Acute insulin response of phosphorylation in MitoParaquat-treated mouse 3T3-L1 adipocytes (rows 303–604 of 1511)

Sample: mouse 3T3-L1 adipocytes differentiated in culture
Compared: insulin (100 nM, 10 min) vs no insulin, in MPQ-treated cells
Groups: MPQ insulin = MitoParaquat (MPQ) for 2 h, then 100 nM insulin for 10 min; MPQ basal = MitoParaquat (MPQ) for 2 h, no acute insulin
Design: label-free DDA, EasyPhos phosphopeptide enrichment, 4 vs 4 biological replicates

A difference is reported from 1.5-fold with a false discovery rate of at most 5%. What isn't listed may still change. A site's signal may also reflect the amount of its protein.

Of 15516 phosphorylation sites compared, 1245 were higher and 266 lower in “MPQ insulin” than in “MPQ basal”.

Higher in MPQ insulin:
Irf2bp2 T377 (Interferon regulatory factor 2-binding protein 2) [E9Q1P8]: 12x, 2/2 agree; Fgfr1 Y463 (Fibroblast growth factor receptor 1) [P16092]: 12x, 2/2 agree; Nfia S303 (Nuclear factor 1 A-type) [Q02780]: 12x, 4/4 agree; Tjp1 Y898 (Tight junction protein 1) [P39447]: 12x, 4/4 agree; Ahnak S211 (AHNAK nucleoprotein) [E9Q616]: 12x, 4/4 agree; Arhgap29 S1040 (Rho GTPase-activating protein 29) [Q8CGF1]: 12x, 4/4 agree; Fkbp15 S344 (FK506-binding protein 15) [Q6P9Q6]: 12x, 4/4 agree; Tnks1bp1 S869 (182 kDa tankyrase-1-binding protein) [P58871]: 12x, 4/4 agree; Mindy1 S103 (Ubiquitin carboxyl-terminal hydrolase MINDY-1) [Q76LS9]: 12x, 4/4 agree; Tnks1bp1 S1022 (182 kDa tankyrase-1-binding protein) [P58871]: 12x, 4/4 agree; Kif21a S855 (Kinesin-like protein KIF21A) [Q9QXL2]: 12x, 4/4 agree; Eef2k T71 (Eukaryotic elongation factor 2 kinase) [O08796]: 12x, 4/4 agree; Irs2 S362 (Insulin receptor substrate 2) [P81122]: 12x, 4/4 agree; Zc3h14 S309 (Zinc finger CCCH domain-containing protein 14) [Q8BJ05]: 12x, 4/4 agree; Zc3h11a S289 (Zinc finger CCCH domain-containing protein 11A) [Q6NZF1]: 12x, 4/4 agree; Ano8 S665 (Anoctamin-8) [Q6PB70]: 12x, 4/4 agree; Wbp11 S600 (WW domain-binding protein 11) [Q923D5]: 12x, 4/4 agree; Nfix S265 (Nuclear factor 1 X-type) [P70257]: 12x, 4/4 agree; Slc9a1 S707 (Sodium/hydrogen exchanger 1) [Q61165]: 11x, 4/4 agree; Pdcd4 S457 (Programmed cell death protein 4) [Q61823]: 11x, 4/4 agree; Clmp T363 (CXADR-like membrane protein) [Q8R373]: 11x, 4/4 agree; Hdgfl2 S454 (Hepatoma-derived growth factor-related protein 2) [Q3UMU9]: 11x, 4/4 agree; Senp7 S13 (Sentrin-specific protease 7) [Q8BUH8]: 11x, 3/3 agree; Irs2 T677 (Insulin receptor substrate 2) [P81122]: 11x, 2/2 agree; Ppp1r12c S411 (Protein phosphatase 1 regulatory subunit 12C) [Q3UMT1]: 11x, 4/4 agree; Add3 S423 (Gamma-adducin) [Q9QYB5]: 11x, 4/4 agree; Plekhg3 S1129 (Pleckstrin homology domain-containing family G member 3) [Q4VAC9]: 11x, 4/4 agree; Ahnak S42 (AHNAK nucleoprotein) [E9Q616]: 11x, 4/4 agree; Cdyl S203 (Chromodomain Y-like protein) [Q9WTK2]: 11x, 2/2 agree; Wfs1 S9 (Wolframin) [P56695]: 11x, 4/4 agree.
Irs1 S325 (Insulin receptor substrate 1) [P35569]: 11x, 4/4 agree; Pxn S137 (Paxillin) [Q8VI36]: 10x, 4/4 agree; Tom1 S462 (Target of Myb1 membrane trafficking protein) [O88746]: 10x, 4/4 agree; Map1a T2182 (Microtubule-associated protein 1A) [Q9QYR6]: 10x, 4/4 agree; Pde3b S296 (cGMP-inhibited 3',5'-cyclic phosphodiesterase 3B) [Q61409]: 10x, 4/4 agree; Irs2 S1163 (Insulin receptor substrate 2) [P81122]: 10x, 4/4 agree; Ahnak S4906 (AHNAK nucleoprotein) [E9Q616]: 10x, 4/4 agree; Syne2 S6379 (Nesprin-2) [Q6ZWQ0]: 10x, 4/4 agree; Tns3 S745 (Tensin-3) [Q5SSZ5]: 10x, 4/4 agree; Ehbp1l1 S1460 (EH domain-binding protein 1-like protein 1) [Q99MS7]: 10x, 4/4 agree; Bcl9l T954 (B-cell CLL/lymphoma 9-like protein) [Q67FY2]: 10x, 4/4 agree; Slc9a1 T779 (Sodium/hydrogen exchanger 1) [Q61165]: 10x, 4/4 agree; Tsc22d4 S271 (TSC22 domain family protein 4) [Q9EQN3]: 10x, 4/4 agree; Cep350 S1256 (Centrosome-associated protein 350) [E9Q309]: 10x, 4/4 agree; Map3k1 S150 and/or S155 (Mitogen-activated protein kinase kinase kinase 1) [P53349]: 10x, 2/2 agree; Efr3a S222 (Protein EFR3 homolog A) [Q8BG67]: 10x, 2/2 agree; Gigyf1 S28 (GRB10-interacting GYF protein 1) [Q99MR1]: 10x, 4/4 agree; Zmiz2 S395 (Zinc finger MIZ domain-containing protein 2) [Q8CIE2]: 10x, 4/4 agree; Abhd15 S425 (Protein ABHD15) [Q5F2F2]: 10x, 4/4 agree; Pdpk1 S43 (3-phosphoinositide-dependent protein kinase 1) [Q9Z2A0]: 10x, 3/3 agree; Fgfr1 S451 (Fibroblast growth factor receptor 1) [P16092]: 10x, 4/4 agree; Washc2 T833 (WASH complex subunit 2) [Q6PGL7]: 10x, 4/4 agree; Rprd2 S1117 (Regulation of nuclear pre-mRNA domain-containing protein 2) [Q6NXI6]: 9.9x, 4/4 agree; Tacc1 S376 (Transforming acidic coiled-coil-containing protein 1) [Q6Y685]: 9.9x, 4/4 agree; Secisbp2 S229 (Selenocysteine insertion sequence-binding protein 2) [Q3U1C4]: 9.8x, 4/4 agree; Wfs1 S11 (Wolframin) [P56695]: 9.8x, 4/4 agree; Ahnak S5553 (AHNAK nucleoprotein) [E9Q616]: 9.8x, 4/4 agree; Pex14 S234 (Peroxisomal membrane protein PEX14) [Q9R0A0]: 9.8x, 4/4 agree; Phf14 S828 (PHD finger protein 14) [Q9D4H9]: 9.8x, 4/4 agree; Bcl9l S939 (B-cell CLL/lymphoma 9-like protein) [Q67FY2]: 9.8x, 4/4 agree.
Nos3 S1176 (Nitric oxide synthase 3) [P70313]: 9.8x, 4/4 agree; Pfkfb3 S507 (6-phosphofructo-2-kinase/fructose-2, 6-biphosphatase 3 splice variant 2) [A7UAK5]: 9.7x, 4/4 agree; Ap4e1 S851 (AP-4 complex subunit epsilon-1) [Q80V94]: 9.7x, 4/4 agree; Gorasp2 S418 (Golgi reassembly-stacking protein 2) [Q99JX3]: 9.7x, 4/4 agree; Ulk1 S450 (Serine/threonine-protein kinase ULK1) [O70405]: 9.6x, 4/4 agree; Phf2 S622 (Lysine-specific demethylase PHF2) [Q9WTU0]: 9.6x, 4/4 agree; Tbc1d4 S276 (TBC1 domain family member 4) [Q8BYJ6]: 9.6x, 4/4 agree; Gorab S87 (RAB6-interacting golgin) [Q8BRM2]: 9.5x, 4/4 agree; Mylk S1795 (Myosin light chain kinase, smooth muscle) [Q6PDN3]: 9.5x, 3/3 agree; Ncbp1 S22 (Nuclear cap-binding protein subunit 1) [Q3UYV9]: 9.4x, 4/4 agree; Larp1b S184 (La ribonucleoprotein 1B) [F6U5V1]: 9.4x, 4/4 agree; Bcl9l S951 (B-cell CLL/lymphoma 9-like protein) [Q67FY2]: 9.3x, 4/4 agree; Ccar2 S124 (Cell cycle and apoptosis regulator protein 2) [Q8VDP4]: 9.3x, 4/4 agree; Pdzd2 S2195 (PDZ domain-containing protein 2) [E9Q1M1]: 9.3x, 2/2 agree; Mrtfa S41 (Myocardin-related transcription factor A) [Q8K4J6]: 9.3x, 4/4 agree; Nfia S396 (Nuclear factor 1 A-type) [Q02780]: 9.2x, 4/4 agree; Ppp1r12a S507 (Protein phosphatase 1 regulatory subunit 12A) [Q9DBR7]: 9.2x, 4/4 agree; Dab2ip S995 (Disabled homolog 2-interacting protein) [Q3UHC7]: 9.1x, 4/4 agree; Ndrg1 S330 (Protein NDRG1) [Q62433]: 9.1x, 4/4 agree; Nfia T395 (Nuclear factor 1 A-type) [Q02780]: 8.9x, 4/4 agree; Gys1 S728 (Glycogen [starch] synthase, muscle) [Q9Z1E4]: 8.9x, 4/4 agree; MGI:2138299 S193 (Ashwin) [Q922M7]: 8.8x, 4/4 agree; Cabin1 T2121 (Calcineurin-binding protein cabin-1) [G3X8Q1]: 8.8x, 4/4 agree; Acly S455 (ATP-citrate synthase) [Q91V92]: 8.8x, 4/4 agree; Cep170 S1152 (Centrosomal protein of 170 kDa) [Q6A065]: 8.7x, 4/4 agree; Tnks1bp1 T131 (182 kDa tankyrase-1-binding protein) [P58871]: 8.7x, 4/4 agree; Dync1li1 T513 (Cytoplasmic dynein 1 light intermediate chain 1) [Q8R1Q8]: 8.6x, 4/4 agree; Psmf1 S189 (Proteasome inhibitor PI31 subunit) [Q8BHL8]: 8.6x, 4/4 agree; Gorab T90 (RAB6-interacting golgin) [Q8BRM2]: 8.6x, 4/4 agree; Cic S1080 (Protein capicua homolog) [Q924A2]: 8.6x, 4/4 agree.
Gab1 S420 (GRB2-associated-binding protein 1) [Q9QYY0]: 8.6x, 4/4 agree; Plekhf2 S226 (Pleckstrin homology domain-containing family F member 2) [Q91WB4]: 8.6x, 4/4 agree; Ubxn1 T192 (UBX domain-containing protein 1) [Q922Y1]: 8.5x, 4/4 agree; Pxn T132 (Paxillin) [Q8VI36]: 8.5x, 3/3 agree; Rragc T10 (Ras-related GTP-binding protein C) [Q99K70]: 8.5x, 3/3 agree; Tom1 S376 (Target of Myb1 membrane trafficking protein) [O88746]: 8.5x, 4/4 agree; Rilpl1 S13 (RILP-like protein 1) [Q9JJC6]: 8.4x, 4/4 agree; Scrib S1287 (Protein scribble homolog) [Q80U72]: 8.4x, 4/4 agree; Rreb1 S1629 (Ras-responsive element-binding protein 1) [Q3UH06]: 8.4x, 4/4 agree; Pcbp1 S264 (Poly(rC)-binding protein 1) [P60335]: 8.3x, 4/4 agree.

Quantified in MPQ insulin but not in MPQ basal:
Kdm5a S223 (Lysine-specific demethylase 5A) [Q3UXZ9]: 4/4 replicates; Atxn1 S62 (Ataxin-1) [P54254]: 4/4 replicates; Rprd2 S1408 (Regulation of nuclear pre-mRNA domain-containing protein 2) [Q6NXI6]: 4/4 replicates; Akt1 S473 (RAC-alpha serine/threonine-protein kinase) [P31750]: 4/4 replicates; Map2k4 S78 (Dual specificity mitogen-activated protein kinase kinase 4) [P47809]: 4/4 replicates; Nelfe S131 (Negative elongation factor E) [P19426]: 4/4 replicates; Rad17 S70 (Cell cycle checkpoint protein RAD17) [Q6NXW6]: 4/4 replicates; Ark2n S145 (Protein ARK2N) [Q8BH50]: 4/4 replicates; Cables1 S203 (CDK5 and ABL1 enzyme substrate 1) [Q9ESJ1]: 4/4 replicates; Bcar1 S143 (Breast cancer anti-estrogen resistance protein 1) [Q61140]: 4/4 replicates; Irs1 Y983 (Insulin receptor substrate 1) [P35569]: 4/4 replicates; Rtn4 S155 (Reticulon-4) [Q99P72]: 4/4 replicates; Parp9 S42 (Protein mono-ADP-ribosyltransferase PARP9) [Q8CAS9]: 4/4 replicates; Kif13b S1512 (Kinesin family member 13B) [A0A286YCV9]: 4/4 replicates; Pkn2 S305 (Serine/threonine-protein kinase N2) [Q8BWW9]: 4/4 replicates; Pak1 T225 (Serine/threonine-protein kinase PAK 1) [O88643]: 4/4 replicates; Frs2 S327 (Fibroblast growth factor receptor substrate 2) [Q8C180]: 4/4 replicates; Helz S1668 (Probable helicase with zinc finger domain) [Q6DFV5]: 4/4 replicates; Lin9 S65 (Protein lin-9 homolog) [Q8C735]: 4/4 replicates; R3hcc1 S196 (R3H and coiled-coil domain-containing protein 1) [Q8BSI6]: 4/4 replicates; Irs1 S632 (Insulin receptor substrate 1) [P35569]: 4/4 replicates; Szt2 S2135 (KICSTOR complex protein SZT2) [A2A9C3]: 4/4 replicates.
Ttbk2 S1034 (Tau-tubulin kinase 2) [Q3UVR3]: 4/4 replicates; Cblb S977 (E3 ubiquitin-protein ligase CBL-B) [Q3TTA7]: 4/4 replicates; Brd1 T804 (Bromodomain-containing protein 1) [G5E8P1]: 4/4 replicates; Atxn1l S282 (Ataxin-1-like) [P0C7T6]: 4/4 replicates; Aatk S1264 (Serine/threonine-protein kinase LMTK1) [Q80YE4]: 4/4 replicates; Pde3b S512 (cGMP-inhibited 3',5'-cyclic phosphodiesterase 3B) [Q61409]: 4/4 replicates; Wdr81 S682 (WD repeat-containing protein 81) [Q5ND34]: 4/4 replicates; Kmt2c S2822 (Histone-lysine N-methyltransferase 2C) [Q8BRH4]: 4/4 replicates; Slc20a2 S268 (Sodium-dependent phosphate transporter 2) [Q80UP8]: 4/4 replicates; Rgl3 S577 (Ral guanine nucleotide dissociation stimulator-like 3) [Q3UYI5]: 4/4 replicates; Gab2 T388 (GRB2-associated-binding protein 2) [Q9Z1S8]: 4/4 replicates; Zc3h7b S342 (Zinc finger CCCH type containing 7B) [F8VPP8]: 4/4 replicates; Snta1 S183 and/or S187 (Alpha-1-syntrophin) [Q61234]: 4/4 replicates; Eeig2 S197 (EEIG family member 2) [Q8BQS4]: 4/4 replicates; Abl2 S822 (Tyrosine-protein kinase ABL2) [Q4JIM5]: 4/4 replicates; Klf13 S269 (Krueppel-like factor 13) [Q9JJZ6]: 4/4 replicates; Sympk S494 (Symplekin) [Q80X82]: 4/4 replicates; Mtmr14 S528 (Phosphatidylinositol-3,5-bisphosphate 3-phosphatase MTMR14) [Q8VEL2]: 4/4 replicates; Gkap1 S98 (G kinase-anchoring protein 1) [Q9JMB0]: 4/4 replicates; Scaper S1061 (S phase cyclin A-associated protein in the ER) [F8VQ70]: 4/4 replicates; Pde3b T380 (cGMP-inhibited 3',5'-cyclic phosphodiesterase 3B) [Q61409]: 4/4 replicates; Znf503 T104 (Zinc finger protein 503) [Q7TMA2]: 4/4 replicates.
Sec16a S558 (Protein transport protein Sec16A) [E9QAT4]: 4/4 replicates; Ddi2 S194 (Protein DDI1 homolog 2) [A2ADY9]: 4/4 replicates; Nbas S1382 (Neuroblastoma amplified sequence) [E9Q411]: 4/4 replicates; Naa80 S8 (N-alpha-acetyltransferase 80) [Q9R123]: 4/4 replicates; Akap10 S278 (A-kinase anchor protein 10, mitochondrial) [O88845]: 4/4 replicates; Irs2 S1257 (Insulin receptor substrate 2) [P81122]: 4/4 replicates; Itpkb S48 (Kinase) [B2RXC2]: 4/4 replicates; Ncor1 S2267 (Nuclear receptor corepressor 1) [Q60974]: 4/4 replicates; Nckap5l S760 (Nck-associated protein 5-like) [Q6GQX2]: 4/4 replicates; Dlc1 S206 (Rho GTPase-activating protein 7) [Q9R0Z9]: 4/4 replicates; Mettl1 S21 (tRNA (guanine-N(7)-)-methyltransferase) [Q9Z120]: 4/4 replicates; Mast2 S1517 (Microtubule-associated serine/threonine-protein kinase 2) [Q60592]: 4/4 replicates; Hps1 S282 (BLOC-3 complex member HPS1) [O08983]: 4/4 replicates; Rfx1 S175 (MHC class II regulatory factor RFX1) [P48377]: 4/4 replicates; Dagla S954 (Diacylglycerol lipase-alpha) [Q6WQJ1]: 4/4 replicates; Fhod1 T499 (FH1/FH2 domain-containing protein 1) [Q6P9Q4]: 4/4 replicates; Tmem106b Y18 (Transmembrane protein 106B) [Q80X71]: 4/4 replicates; Shroom1 S103 (Protein Shroom1) [Q5SX79]: 4/4 replicates; Lpin1 S392 (Phosphatidate phosphatase LPIN1) [Q91ZP3]: 4/4 replicates; Rhbdf1 S283 (Inactive rhomboid protein 1) [Q6PIX5]: 4/4 replicates; Wdr59 S848 (GATOR2 complex protein WDR59) [Q8C0M0]: 4/4 replicates; Khsrp S194 (Far upstream element-binding protein 2) [Q3U0V1]: 4/4 replicates.
Ncbp2 S13 (Nuclear cap-binding protein subunit 2) [Q9CQ49]: 4/4 replicates; Pxn S106 (Paxillin) [Q8VI36]: 4/4 replicates; Dennd4a S1584 (DENN domain containing 4A) [E9Q8V6]: 4/4 replicates; Pbrm1 S948 (Protein polybromo-1) [Q8BSQ9]: 4/4 replicates; Abl2 S936 (Tyrosine-protein kinase ABL2) [Q4JIM5]: 4/4 replicates; Wdr62 S1234 (WD repeat-containing protein 62) [Q3U3T8]: 4/4 replicates; Cav1 Y6 (Caveolin-1) [P49817]: 4/4 replicates; Pom121 S116 (Nuclear envelope pore membrane protein POM 121) [Q8K3Z9]: 4/4 replicates; Senp2 S332 (Sentrin-specific protease 2) [Q91ZX6]: 4/4 replicates; Naa80 S44 (N-alpha-acetyltransferase 80) [Q9R123]: 4/4 replicates; Nfatc4 S212 (Nuclear factor of activated T-cells, cytoplasmic 4) [Q8K120]: 4/4 replicates; Dcp1a S329 (mRNA-decapping enzyme 1A) [Q91YD3]: 4/4 replicates; Ankrd11 S1623 (Ankyrin repeat domain-containing protein 11) [E9Q4F7]: 4/4 replicates; Dhx34 S765 (Probable ATP-dependent RNA helicase DHX34) [Q9DBV3]: 4/4 replicates; Gga3 S559 (ADP-ribosylation factor-binding protein GGA3) [Q8BMI3]: 4/4 replicates; Nfil3 S352 (Nuclear factor interleukin-3-regulated protein) [O08750]: 4/4 replicates; Rtn4 S329 (Reticulon-4) [Q99P72]: 4/4 replicates; Med1 S588 (Mediator of RNA polymerase II transcription subunit 1) [Q925J9]: 4/4 replicates; Etv6 Y17 (Transcription factor ETV6) [P97360]: 4/4 replicates; Map2k2 S226 (Dual specificity mitogen-activated protein kinase kinase 2) [Q63932]: 4/4 replicates; Sema4b S816 (Semaphorin-4B) [Q62179]: 4/4 replicates; Pja2 S392 (E3 ubiquitin-protein ligase Praja-2) [Q80U04]: 4/4 replicates.
Map3k3 S166 (Mitogen-activated protein kinase kinase kinase 3) [Q61084]: 4/4 replicates; Cav1 Y25 (Caveolin-1) [P49817]: 4/4 replicates; Vgll4 S65 (Transcription cofactor vestigial-like protein 4) [Q80V24]: 4/4 replicates; Cic S454 and/or S457 (Protein capicua homolog) [Q924A2]: 4/4 replicates; Vps72 S102 (Vacuolar protein sorting-associated protein 72 homolog) [Q62481]: 4/4 replicates; Phf3 S1529 (PHD finger protein 3) [B2RQG2]: 4/4 replicates; Washc2 S1305 (WASH complex subunit 2) [Q6PGL7]: 4/4 replicates; Znf638 S381 (Zinc finger protein 638) [Q61464]: 4/4 replicates; Cdc42ep2 S101 (Cdc42 effector protein 2) [Q8JZX9]: 4/4 replicates; Mtmr6 S557 (Phosphatidylinositol-3,5-bisphosphate 3-phosphatase MTMR6) [Q8VE11]: 4/4 replicates; Rfx5 S308 (DNA-binding protein Rfx5) [Q9JL61]: 4/4 replicates; Anxa5 T41 (Annexin A5) [P48036]: 4/4 replicates; Rps6ka1 S369 (Ribosomal protein S6 kinase alpha-1) [P18653]: 4/4 replicates.

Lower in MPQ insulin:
Agfg1 T177 (Arf-GAP domain and FG repeat-containing protein 1) [Q8K2K6]: 2.7x, 4/4 agree; Map3k7 S412 (Mitogen-activated protein kinase kinase kinase 7) [Q62073]: 2.6x, 4/4 agree; Map4k4 S894 (Mitogen-activated protein kinase kinase kinase kinase 4) [P97820]: 2.6x, 3/3 agree; Arhgef17 S994 (Rho guanine nucleotide exchange factor 17) [Q80U35]: 2.6x, 4/4 agree; Kank2 S174 (KN motif and ankyrin repeat domain-containing protein 2) [Q8BX02]: 2.6x, 4/4 agree; Tm7sf2 S322 (Delta(14)-sterol reductase TM7SF2) [Q71KT5]: 2.6x, 3/3 agree; Kbtbd11 S316 (Kelch repeat and BTB domain-containing protein 11) [Q8BNW9]: 2.6x, 4/4 agree; Grk5 T485 (G protein-coupled receptor kinase 5) [Q8VEB1]: 2.6x, 2/2 agree; Slain2 S392 (SLAIN motif-containing protein 2) [Q8CI08]: 2.6x, 4/4 agree; Ncor2 S2071 (Nuclear receptor corepressor 2) [Q9WU42]: 2.6x, 3/3 agree; Rc3h1 S531 (Roquin-1) [Q4VGL6]: 2.6x, 4/4 agree; Snx2 T101 (Sorting nexin-2) [Q9CWK8]: 2.6x, 4/4 agree; Srcap S579 (Snf2-related CREBBP activator protein) [A0A087WQ44]: 2.6x, 2/2 agree; Mast4 S1368 (Microtubule-associated serine/threonine-protein kinase 4) [Q811L6]: 2.6x, 4/4 agree; Map4 T96 (Microtubule-associated protein 4) [P27546]: 2.5x, 2/2 agree; Scaper T1076 (S phase cyclin A-associated protein in the ER) [F8VQ70]: 2.5x, 2/2 agree; Map9 S414 (Microtubule-associated protein 9) [Q3TRR0]: 2.5x, 4/4 agree; Slain2 S350 (SLAIN motif-containing protein 2) [Q8CI08]: 2.5x, 4/4 agree; Zc3h13 S1090 (Zinc finger CCCH domain-containing protein 13) [E9Q784]: 2.5x, 4/4 agree; Pi4kb S511 (Phosphatidylinositol 4-kinase beta) [Q8BKC8]: 2.5x, 4/4 agree; Epb41l1 S461 and/or S466 (Band 4.1-like protein 1) [Q9Z2H5]: 2.5x, 4/4 agree; Pgm1 S117 (Phosphoglucomutase-1) [Q9D0F9]: 2.5x, 4/4 agree; Gys1 S641 (Glycogen [starch] synthase, muscle) [Q9Z1E4]: 2.5x, 4/4 agree.
Slc4a10 S238 (Sodium-driven chloride bicarbonate exchanger) [Q5DTL9]: 2.5x, 4/4 agree; Rc3h1 S535 (Roquin-1) [Q4VGL6]: 2.5x, 4/4 agree; Ankrd26 S568 (Ankyrin repeat domain-containing protein 26) [Q811D2]: 2.5x, 4/4 agree; Clip2 S353 (CAP-Gly domain-containing linker protein 2) [Q9Z0H8]: 2.5x, 4/4 agree; Trim56 S450 (E3 ubiquitin-protein ligase TRIM56) [Q80VI1]: 2.5x, 4/4 agree; Tanc1 S63 (Protein TANC1) [Q0VGY8]: 2.4x, 4/4 agree; Kank2 T178 (KN motif and ankyrin repeat domain-containing protein 2) [Q8BX02]: 2.4x, 3/3 agree; Tanc1 S64 (Protein TANC1) [Q0VGY8]: 2.4x, 4/4 agree; Tex2 S294 (Testis-expressed protein 2) [Q6ZPJ0]: 2.4x, 2/2 agree; Kbtbd11 S320 (Kelch repeat and BTB domain-containing protein 11) [Q8BNW9]: 2.4x, 4/4 agree; Cep170 S1104 (Centrosomal protein of 170 kDa) [Q6A065]: 2.4x, 4/4 agree; Mycbp2 S2889 (E3 ubiquitin-protein ligase MYCBP2) [Q7TPH6]: 2.4x, 4/4 agree; Fhip1b S900 (FHF complex subunit HOOK-interacting protein 1B) [Q3U2I3]: 2.4x, 4/4 agree; Vmn1r210 S151 (Vomeronasal type-1 receptor) [Q8R274]: 2.3x, 4/4 agree; Plin1 S433 (Perilipin-1) [Q8CGN5]: 2.3x, 4/4 agree; Amotl1 S918 (Angiomotin-like protein 1) [Q9D4H4]: 2.3x, 4/4 agree; Sh3bp4 S278 (SH3 domain-binding protein 4) [Q921I6]: 2.3x, 4/4 agree; Ahnak S213 (AHNAK nucleoprotein) [E9Q616]: 2.3x, 4/4 agree; Pdzd8 T964 (PDZ domain-containing protein 8) [B9EJ80]: 2.3x, 4/4 agree; Cep170 S1040 (Centrosomal protein of 170 kDa) [Q6A065]: 2.3x, 4/4 agree; Sh3pxd2a S812 (SH3 and PX domain-containing protein 2A) [O89032]: 2.3x, 4/4 agree; Pi4k2a S47 (Phosphatidylinositol 4-kinase type 2-alpha) [Q2TBE6]: 2.3x, 4/4 agree; Clasp1 S1088 (CLIP-associating protein 1) [Q80TV8]: 2.3x, 2/2 agree.
Clasp1 S792 (CLIP-associating protein 1) [Q80TV8]: 2.3x, 3/3 agree; Stxbp5 S760 (Syntaxin-binding protein 5) [Q8K400]: 2.2x, 4/4 agree; Msl3 S404 (MSL complex subunit 3) [Q9WVG9]: 2.2x, 4/4 agree; Fbxo42 S488 (F-box only protein 42) [Q6PDJ6]: 2.2x, 4/4 agree; Ahnak S5508 (AHNAK nucleoprotein) [E9Q616]: 2.2x, 4/4 agree; Gramd1a S257 (Protein Aster-A) [Q8VEF1]: 2.2x, 4/4 agree; Abcc4 T648 (ATP-binding cassette sub-family C member 4) [E9Q236]: 2.2x, 4/4 agree; Paf1 S456 (RNA polymerase II-associated factor 1 homolog) [Q8K2T8]: 2.2x, 4/4 agree; Paf1 S460 (RNA polymerase II-associated factor 1 homolog) [Q8K2T8]: 2.2x, 4/4 agree; Znf652 S196 and/or T201 and/or T202 (Zinc finger protein 652) [Q5DU09]: 2.2x, 3/3 agree; Cep170 T1044 (Centrosomal protein of 170 kDa) [Q6A065]: 2.2x, 4/4 agree; Foxk1 Y451 and/or S452 (Forkhead box protein K1) [P42128]: 2.2x, 3/3 agree; Cep131 S222 (Centrosomal protein of 131 kDa) [Q62036]: 2.2x, 4/4 agree; Gtf2f1 S433 (General transcription factor IIF subunit 1) [Q3THK3]: 2.2x, 4/4 agree; Pi4ka S1439 (Phosphatidylinositol 4-kinase alpha) [E9Q3L2]: 2.2x, 4/4 agree; Nfix S268 (Nuclear factor 1 X-type) [P70257]: 2.1x, 4/4 agree; Itpr1 S1755 (Inositol 1,4,5-trisphosphate-gated calcium channel ITPR1) [P11881]: 2.1x, 4/4 agree; Brd8 S456 (Bromodomain-containing protein 8) [Q8R3B7]: 2.1x, 4/4 agree; Kat7 S169 (Histone acetyltransferase KAT7) [Q5SVQ0]: 2.1x, 3/3 agree; Ncoa6 S1552 (Nuclear receptor coactivator 6) [Q9JL19]: 2.1x, 2/2 agree; Esyt2 S660 (Extended synaptotagmin-2) [Q3TZZ7]: 2.1x, 4/4 agree; Esyt2 S663 (Extended synaptotagmin-2) [Q3TZZ7]: 2.1x, 4/4 agree; Phka2 S1015 (Phosphorylase b kinase regulatory subunit alpha, liver isoform) [Q8BWJ3]: 2.1x, 4/4 agree.
Ralgapb S710 (Ral GTPase-activating protein subunit beta) [Q8BQZ4]: 2.1x, 4/4 agree; Bcl9l S931 (B-cell CLL/lymphoma 9-like protein) [Q67FY2]: 2.1x, 4/4 agree; Ralgapb T379 (Ral GTPase-activating protein subunit beta) [Q8BQZ4]: 2.1x, 4/4 agree; Phldb1 S553 (Pleckstrin homology-like domain family B member 1) [Q6PDH0]: 2.1x, 4/4 agree; Lyst S2160 (Lysosomal-trafficking regulator) [P97412]: 2.1x, 4/4 agree; Sec22b S137 (Vesicle-trafficking protein SEC22b) [O08547]: 2.1x, 4/4 agree; Nfia T390 (Nuclear factor 1 A-type) [Q02780]: 2x, 3/3 agree; Eif4g1 S1211 (Eukaryotic translation initiation factor 4 gamma 1) [Q6NZJ6]: 2x, 4/4 agree; Arhgef6 S679 (Rho guanine nucleotide exchange factor 6) [Q8K4I3]: 2x, 4/4 agree; Ppp1r35 S48 (Protein phosphatase 1 regulatory subunit 35) [Q9D8C8]: 2x, 4/4 agree; Esyt2 S661 (Extended synaptotagmin-2) [Q3TZZ7]: 2x, 4/4 agree; Eif4g3 S164 (Eukaryotic translation initiation factor 4 gamma 3) [Q80XI3]: 2x, 4/4 agree; Fubp1 S411 (Far upstream element-binding protein 1) [Q91WJ8]: 2x, 4/4 agree; Tnrc6b S604 (Trinucleotide repeat-containing gene 6B protein) [Q8BKI2]: 2x, 4/4 agree; Sh2d3c S22 (SH2 domain-containing protein 3C) [Q9QZS8]: 2x, 4/4 agree; Macf1 S3085 (Microtubule-actin cross-linking factor 1, isoforms 1/2/3/4) [Q9QXZ0]: 2x, 4/4 agree; Pbx2 S330 (Pre-B-cell leukemia transcription factor 2) [O35984]: 2x, 4/4 agree; Nhsl2 S305 (NHS-like protein 2) [B1AXH1]: 2x, 3/3 agree; Ap3d1 S760 (AP-3 complex subunit delta-1) [O54774]: 2x, 4/4 agree; Kif13b S1798 (Kinesin family member 13B) [A0A286YCV9]: 2x, 4/4 agree; Wbp1l T173 (WW domain binding protein 1-like) [Q8BGW2]: 1.9x, 4/4 agree; Wbp1l S177 (WW domain binding protein 1-like) [Q8BGW2]: 1.9x, 4/4 agree; C2cd2 S649 (C2 domain-containing protein 2) [E9Q3C1]: 1.9x, 4/4 agree.
Kat5 S86 and/or S90 (Histone acetyltransferase KAT5) [Q8CHK4]: 1.9x, 4/4 agree; Map2 S1602 (Microtubule-associated protein 2) [P20357]: 1.9x, 4/4 agree; Zranb2 S290 (Zinc finger Ran-binding domain-containing protein 2) [Q9R020]: 1.9x, 4/4 agree; Zranb2 S294 (Zinc finger Ran-binding domain-containing protein 2) [Q9R020]: 1.9x, 4/4 agree; Lyst S2614 (Lysosomal-trafficking regulator) [P97412]: 1.9x, 4/4 agree; Syap1 S298 (Synapse-associated protein 1) [Q9D5V6]: 1.9x, 4/4 agree; Ahnak S5512 (AHNAK nucleoprotein) [E9Q616]: 1.9x, 4/4 agree; Rbpms T12 (RNA-binding protein with multiple splicing) [Q9WVB0]: 1.9x, 4/4 agree; Cnot2 S242 (CCR4-NOT transcription complex subunit 2) [Q8C5L3]: 1.9x, 3/3 agree.